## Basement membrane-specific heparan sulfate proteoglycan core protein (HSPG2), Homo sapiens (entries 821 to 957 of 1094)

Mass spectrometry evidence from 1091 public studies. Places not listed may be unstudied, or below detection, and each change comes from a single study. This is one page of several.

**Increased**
  osteogenic induction for 14 days vs growth medium (day 0), mock control cells, in human ASC/TERT1 adipose-derived mesenchymal stem cells carrying an empty vector: 9.8× (n=3)
  osteogenic induction for 14 days vs growth medium (day 0), control shRNA cells, in human ASC/TERT1 adipose-derived mesenchymal stem cells carrying a control shRNA vector: 1.9× (n=3)
  preterm vs term birth, on day 1 of life, in circulating extracellular vesicles from blood plasma of preterm neonates vs circulating extracellular vesicles from blood plasma of term neonates: 3.9× (n=5)
  serum vs plasma, in blood serum from human donors vs blood plasma from human donors: 1.7× (n=72)
  4 months after COVID-19 vs acute phase, in serum from human adults depleted of abundant proteins: 1.6× (n=16)
  active MSC-EV preparations vs platelet lysate EV control, in extracellular vesicles from conditioned medium of human bone marrow mesenchymal stromal cells vs extracellular vesicles prepared from unconditioned platelet lysate-supplemented culture medium: 9.1× (n=3)
  3D culture vs 2D culture, in human C3A hepatocellular carcinoma cells: 4.1× (n=3)
  ancestral SARS-CoV-2 (7 days) vs UV-inactivated ancestral virus, in human Calu-3 lung adenocarcinoma cells: 1.3× (n=3)
  ancestral SARS-CoV-2 (7 days) vs not infected, in human Calu-3 lung adenocarcinoma cells: 1.4× (n=3)
  alpha variant SARS-CoV-2 (7 days) vs not infected, in human Calu-3 lung adenocarcinoma cells: 1.9× (n=3)
  day 43 vs day 0 of differentiation, in human cerebral organoids derived from stem cells: 1.5× (n=4)
  colorectal cancer vs adenoma, in colorectal carcinoma tissue vs colorectal adenoma tissue: 1.5× (n=30)
  rosiglitazone vs solvent control, in adipocytes differentiated in culture from stromal vascular fraction cells of human subcutaneous adipose tissue: 1.9× (n=7)
  embryoid body differentiation vs undifferentiated stem cells, in embryoid bodies differentiated from human H9 embryonic stem cells vs human H9 embryonic stem cells: 1.6× (n=3)
  embryoid body differentiation vs undifferentiated stem cells, in embryoid bodies differentiated from human HS980 embryonic stem cells vs human HS980 embryonic stem cells: 2.3× (n=3)
  doxycycline-induced EWSR1-FLI1 knockdown vs untreated, in human EW-22 Ewing sarcoma cells with doxycycline-inducible EWSR1-FLI1 shRNA: 1.9× (n=3)
  cerebral amyloid angiopathy vs non-demented controls (Braak 0-3), in frontal cortex tissue homogenates from human donors: 1.6× (n=5)
  TGFB1 (10 ng/mL, 48 h) vs untreated, in human HCCLM3 hepatocellular carcinoma cells: 3.1× (n=3)
  DMAC1 knockout vs wild type, in human HEK293T cells: 1.6× (n=3)
  14 days on 2D polystyrene vs day 0, in CD34-positive hematopoietic stem cells from mobilized peripheral blood of healthy donors, expanded in vitro: 3.1× (n=4)
  14 days on 3D PDMS scaffolds vs day 0, in CD34-positive hematopoietic stem cells from mobilized peripheral blood of healthy donors, expanded in vitro: 3.1× (n=4)
  day 12 of HC3X differentiation vs day 0 undifferentiated, in human induced pluripotent stem cells undergoing hepatogenic differentiation: 7× (n=4)
  HNF4A DNA-binding domain deletion vs wild type, at day 16, in immature hepatocytes (day 16 of differentiation) derived from human embryonic stem cells: 1.8× (n=4)
  testosterone, follistatin and myokine cocktail combined vs untreated, in human embryonic stem cell-derived skeletal muscle myotubes (GENEA016 line) differentiated in culture: 1.7× (n=3)
  CD44 siRNA knockdown vs control, in human Hs578T breast cancer cells: 1.4× (n=3)
  RSL3 vs vehicle (DMSO), in human HT-1080 fibrosarcoma cells: 1.5× (n=3)
  PHD2 and GSTP1 double knockout vs control, in human HT29 colorectal cancer cells: 2.5× (n=3)
  25 µM mitragynine (24 h) vs DMSO vehicle, in human HT-29 colorectal adenocarcinoma cells: 2.2× (n=5)
  50 µM mitragynine (24 h) vs DMSO vehicle, in human HT-29 colorectal adenocarcinoma cells: 2× (n=5)
  ionizing radiation-induced senescence vs proliferating cells, in human hTERT RPE-1 retinal pigment epithelial cells: 8.4× (n=4)
  replicative senescent vs proliferative cells, in human IMR90 lung fibroblasts: 1.9× (n=4)
  replicative senescence vs proliferative cells, in human IMR90 lung fibroblasts: 1.7× (n=4)
  replicative senescence vs proliferative, in human IMR90 lung fibroblasts: 2.5× (n=4)
  induced hepatocytes vs iPSCs, both control, in induced hepatocytes differentiated from human iPSCs in culture vs human induced pluripotent stem cells: 4.1× (n=5)
  Ngn2-induced neurons (18 days) vs hiPSCs, in human hiPSC-derived Ngn2-induced neurons vs human hiPSCs: 1.7× (n=2)
  differentiation time point 10 vs time point 1, in human iPSC-derived NGN2-induced glutamatergic neurons: 3.5× (n=2)
  day 1 vs day 0 of neuronal differentiation, in H9 human embryonic stem cells differentiating into induced neurons by NGN2 induction: 1.8× (n=2)
  day 4 vs day 0 of neuronal differentiation, in H9 human embryonic stem cells differentiating into induced neurons by NGN2 induction: 1.6× (n=2)
  day 6 vs day 0 of neuronal differentiation, in H9 human embryonic stem cells differentiating into induced neurons by NGN2 induction: 1.4× (n=2)
  day 8 vs day 0 of neuronal differentiation, in H9 human embryonic stem cells differentiating into induced neurons by NGN2 induction: 2× (n=2); this study has 2 more such comparisons
  day 60 vs day 5 of maturation, wild type, in human iPSC-derived cardiomyocytes: 56× (n=3)
  day 60 vs day 5 of maturation, cTnC D65A mutant, in human iPSC-derived cardiomyocytes: 26× (n=3)
  iPSC-derived endothelial cells (day 21) vs undifferentiated iPSCs, in human iPSC-derived endothelial cells vs human induced pluripotent stem cells: 14× (n=3)
  day 17 of differentiation vs day 0, in human induced pluripotent stem cells differentiated into keratinocytes in culture: 6.1× (n=5)
  day 4 of differentiation vs day 0 iPSCs, in human Ff-I01 iPSCs differentiated into hepatocyte-like cells in 2D culture: 3× (n=2)
  day 7 of differentiation vs day 0 iPSCs, in human Ff-I01 iPSCs differentiated into hepatocyte-like cells in 2D culture: 2.3× (n=3)
  day 9 of differentiation vs day 0 iPSCs, in human Ff-I01 iPSCs differentiated into hepatocyte-like cells in 2D culture: 4.6× (n=3)
  day 11 of differentiation vs day 0 iPSCs, in human Ff-I01 iPSCs differentiated into hepatocyte-like cells in 2D culture: 8× (n=3); this study has 3 more such comparisons
  basal-out suspension culture vs Matrigel culture, both in differentiation medium for 6 days, in human jejunal enteroids derived from adult stem cells: 1.7× (n=4)
  pitavastatin (24 h) vs DMSO, in BRAF-inhibitor resistant cells, in human K029A melanoma cells: 2.4× (n=3)
  pitavastatin (24 h) vs DMSO, in LacZ-expressing cells, in chronically BRAF-inhibitor adapted human K029A melanoma cells: 1.6× (n=3)
  CDS2 knockout vs control sgRNA, in human K562 leukemia cells: 1.6× (n=4)
  ATP6V1E1 knockdown vs non-targeting control, in lysosomes isolated by Lyso-IP from human K562 CRISPRi cells (total lysosomal extract): 3.2× (n=3)
  imatinib-resistant ImR vs parental K562, both drug-free, in human K562 chronic myeloid leukemia cells and their imatinib-resistant derivative ImR: 1.9× (n=4)
  imatinib vs untreated in K562, in human K562 chronic myeloid leukemia cells and their imatinib-resistant derivative ImR: 1.3× (n=4)
  differentiation day 3 (72 h) vs proliferating myoblasts (day -1), in immortalized human KM155C25 skeletal muscle satellite cells: 1.5× (n=3)
  differentiation day 4 (96 h) vs proliferating myoblasts (day -1), in immortalized human KM155C25 skeletal muscle satellite cells: 1.7× (n=3)
  hepatocellular carcinoma tumor vs adjacent non-tumor tissue, in liver tissue from patients with hepatocellular carcinoma: 1.7× (n=124)
  severe alcohol-related hepatitis vs healthy liver, in RIPA-soluble protein fraction of human liver tissue: 4.8× (n=11)
  alcohol-related cirrhosis vs healthy liver, in RIPA-soluble protein fraction of human liver tissue: 3.1× (n=11)
  severe alcohol-related hepatitis vs healthy liver, in RIPA-insoluble protein fraction of human liver tissue: 2.8× (n=11)
  compound T (48 h) vs DMSO, in human LNCaP cells: 1.8× (n=3)
  palbociclib (7 days) vs DMSO, in serum-containing medium, in human MDA-MB-231 breast cancer cells: 1.5× (n=2)
  palbociclib (7 days) vs DMSO, serum-free medium for the last 24 h, in human MDA-MB-231 breast cancer cells: 1.4× (n=3)
  palbociclib (7 days) vs DMSO, in serum-free culture medium of human MDA-MB-231 breast cancer cells: 1.9× (n=3)
  day 10 vs day 1 of differentiation, without IGF1, in primary human myotubes differentiated in culture from skeletal muscle myoblasts in serum-free medium: 1.6× (n=4)
  day 10 vs day 1 of differentiation, with IGF1, in primary human myotubes differentiated in culture from skeletal muscle myoblasts in serum-free medium: 1.6× (n=4)
  pancreatic ductal adenocarcinoma vs normal, in formalin-fixed paraffin-embedded pancreas tissue from people: 1.7× (n=9)
  day 59 duct-like organoids vs day 13 pancreatic progenitors, in pancreatic cells differentiated in vitro from human embryonic stem cell line HUES8: 1.4× (n=3)
  crenolanib vs PDGFB, in conditioned medium of human pancreatic stellate cells: 1.6× (n=3)
  PC3 prostate cancer cells vs benign RWPE-1 cells, both in MEM, in human PC3 prostate cancer cells vs human RWPE-1 benign prostate epithelial cells: 11× (n=3)
  IL-1β priming vs unprimed, in conditioned medium of placenta-derived mesenchymal stromal cells from human donors: 1.9× (n=3)
  day 8 vs day 0 of neuronal induction, 2D culture, in human ReNcell neural stem cells differentiated into neurons: 2× (n=2)
  day 18 vs day 0 of neuronal induction, 2D culture, in human ReNcell neural stem cells differentiated into neurons: 3.1× (n=2)
  day 3 vs day 0 of neuronal induction, 3D culture, in human ReNcell neural stem cells differentiated into neurons: 2.5× (n=2)
  day 8 vs day 0 of neuronal induction, 3D culture, in human ReNcell neural stem cells differentiated into neurons: 3× (n=2)
  day 18 vs day 0 of neuronal induction, 3D culture, in human ReNcell neural stem cells differentiated into neurons: 2.8× (n=2)
  3D culture vs 2D culture, in human SK-HEP-1 hepatocellular carcinoma cells: 11× (n=4)
  leiomyosarcoma vs undifferentiated pleomorphic sarcoma, in formalin-fixed paraffin-embedded soft tissue sarcoma tumours from patients: 2.7× (n=10)
  sham-irradiated cultures at 7 days vs 1 day, in 3D aggregates of human embryonic stem cell-derived cardiomyocytes (H9 line), 60 days old: 1.8× (n=5)
  hypoxia vs normoxia, both at pH 7.4, in human SW1222 colorectal cancer cells: 1.6× (n=3)
  semantic dementia vs non-demented controls, in laser-microdissected grey matter of temporal cortex from human post-mortem brain: 1.5× (n=22)
  2% DMSO vs N2B27 medium without DMSO, in human naive pluripotent stem cells differentiated in 2D culture toward trophectoderm: 1.6×
  Nutlin-3a (24 h) vs DMSO, in parental cells, in human U2OS osteosarcoma cells: 3.2× (n=10)
  Nutlin-3a (24 h) vs DMSO, in RFX7 knock-out cells, in human U2OS osteosarcoma cells: 2× (n=10)
  recipients 1 year after transplantation vs donors before transplantation, in urine of people in living kidney transplantation: 1.8× (n=4)
  aging vs control, in human WI-38 fibroblast cells: 2.6×

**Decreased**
  riboflavin-deficient vs 1 µM riboflavin medium, 144 h, in human A375 melanoma cells: 2× (n=5)
  PR8 wild-type influenza A virus infection vs mock, in human A549 cells: quantified only in mock (n=6)
  influenza A virus infection (18 h) vs mock, in human A549 cells: 2.6× (n=3)
  tubercidin vs DMSO, SARS-CoV infected, in human A549-ACE2 cells: 3.1× (n=4)
  tubercidin vs DMSO, SARS-CoV-2 infected, in human A549-ACE2 cells: 3.5× (n=4)
  SARS-CoV-2 infection (24 h) vs uninfected, in human A549-ACE2 cells: 1.6× (n=2)
  adrenocortical tumour vs normal adrenal tissue, in adrenal gland tissue from children: 2× (n=32)
  activated platelet-rich plasma vs platelet-poor plasma, in blood plasma fractions of elderly patients after depletion of abundant proteins: 1.5× (n=32)
  12 months of age vs 3 months of age, in serum from infants in a mother-infant cohort: 2.5× (n=22)
  CHIR99021 plus IFN-gamma vs untreated, in concentrated conditioned medium of human bone marrow-derived multipotent stromal cells cultured in serum-free medium: 1.8× (n=4)
  paraquat (100 µM, 24 h) vs untreated, in primary human brain microvascular endothelial cells: 1.9× (n=3)
  50 µM morphine (24 h) vs untreated, in extracellular vesicles released by primary human brain microvascular endothelial cells grown in culture: 2.1× (n=3)
  100 µM morphine (24 h) vs untreated, in extracellular vesicles released by primary human brain microvascular endothelial cells grown in culture: 1.8× (n=3)
  prototypic OROV BeAn infection vs mock, in brain organoids derived from human induced pluripotent stem cells: quantified only in Mock (n=3)
  triple-negative breast tumor vs matched adjacent non-tumor tissue, in surgically resected breast tissue from patients with triple-negative breast cancer: 2.1× (n=9)
  DZNep vs vehicle, SARS-CoV-2 infected, in primary normal human bronchial epithelial cells (NHBE) grown in culture: 1.7× (n=6)
  TNFa-mix vs untreated, in human Caco-2 cells: 1.7× (n=6)
  SARS-CoV-2 infection (24 h) vs mock, in human Calu-3 cells: 1.5× (n=3)
  high-grade (degraded) vs low-grade (intact) cartilage from the same patients, in chondrocytes freshly isolated from knee cartilage of people with osteoarthritis: 1.3× (n=68)
  0.1% blood spike-in vs no blood, in cerebrospinal fluid from human donors: 1.5× (n=4)
  subarachnoid hemorrhage vs control, in cerebrospinal fluid from human patients: 1.3× (n=4)
  doxycycline-induced EWSR1-ERG knockdown vs untreated, in human CHLA-25 Ewing sarcoma cells with doxycycline-inducible EWSR1-ERG shRNA: 2.1× (n=3)
  primary colorectal cancer tumour vs normal colon tissue, in formalin-fixed paraffin-embedded tissue from colorectal cancer patients: 1.8× (n=16)
  colorectal cancer tumor vs adjacent normal tissue, in colon tissue from colorectal cancer patients: 1.7× (n=45)
  cortical organoids (IDMA medium) vs undifferentiated iPSCs, in 10-week cortical organoids differentiated from human induced pluripotent stem cells vs human induced pluripotent stem cells (UCLiOO017-A-1 line): quantified only in iPSC (n=3)
  Torin plus CK2 inhibitor vs Torin alone, in cultured human cells (FamB set): 1.7× (n=4)
  FBL knockdown vs scrambled control, 96 h, in cultured human cells: 1.4× (n=3)
  STM METTL3 inhibitor vs DMSO, in secreted proteins in conditioned medium of cultured human cells: 1.8× (n=4)
  leader vs follower subpopulation, in conditioned medium of human H1299 leader subpopulation cells vs conditioned medium of human H1299 follower subpopulation cells: 3.1× (n=4)
  P2 + P5 peptides vs untreated, in secreted proteins in serum-free culture supernatant of primary human dermal fibroblasts: quantified only in control (n=3)
  conversion into adipocyte-like cells vs non-converted fibroblasts, in normal human dermal fibroblasts cultured in vitro: 3.9× (n=6)
  neoplastic parenchyma vs histologically healthy acinar parenchyma, in microdissected parenchymal regions of pancreas from pancreatic ductal adenocarcinoma patients: 3.5× (n=9)
  HSV-1 RF (3 h) vs mock, in nuclear fraction of primary human foreskin fibroblasts: 1.7× (n=3)
  doxycycline-induced SPG7 E409Q vs uninduced (DMSO), in human HEK cells with inducible His-tagged SPG7: 2.4× (n=5)
  MLN4924 (2 µM, 24 h) vs DMSO, in human HEK293T cells: 2.2× (n=3)
  chronic heat stress 39 °C for 1 day vs 37 °C, wild type, in human HEK293T cells: 1.7× (n=3)
  chronic heat stress 39 °C for 1 day vs 37 °C, Hsp90α knockout, in human HEK293T cells: 2.3× (n=3)
  chronic heat stress 39 °C for 4 days vs 37 °C, Hsp90α knockout, in human HEK293T cells: 2.6× (n=3)
  HNF4A DNA-binding domain deletion vs wild type, at day 9, in hepatic progenitor cells (day 9 of differentiation) derived from human embryonic stem cells: 23× (n=4)
  HNF4A SUMO consensus motif mutant (K365R, D367A) vs wild type, at day 9, in hepatic progenitor cells (day 9 of differentiation) derived from human embryonic stem cells: 3.1× (n=4)
  acetaminophen plus interleukin-6 vs interleukin-6 alone, in human HepG2 hepatoma cells: 1.7× (n=3)
  diclofenac plus interleukin-6 vs interleukin-6 alone, in human HepG2 hepatoma cells: 2.1× (n=3)
  diclofenac vs DMSO vehicle, in human HepG2 hepatoma cells: 1.7× (n=3)
  HCMV infection (48 h) vs mock, in wild-type cells, in human HFF-1 foreskin fibroblasts: 1.6× (n=4)
  HCMV infection (72 h) vs mock, in wild-type cells, in human HFF-1 foreskin fibroblasts: 2.1× (n=4)
  HCMV infection (72 h) vs mock, in ZAP knockout cells, in human HFF-1 foreskin fibroblasts: 2× (n=4)
  monkeypox virus infection (24 h) vs mock infection (24 h), in human HFF-1 foreskin fibroblast cells: 3.1× (n=5)
  narciclasine (24 h) vs DMSO, in human HMC3 microglial cells: 3.7× (n=3)
  Torin2 (24 h) vs DMSO, in human HMC3 microglial cells: 2.4× (n=3)
  PLD3 knockout vs wild type, in human HMC3 microglia cells: 1.7× (n=3)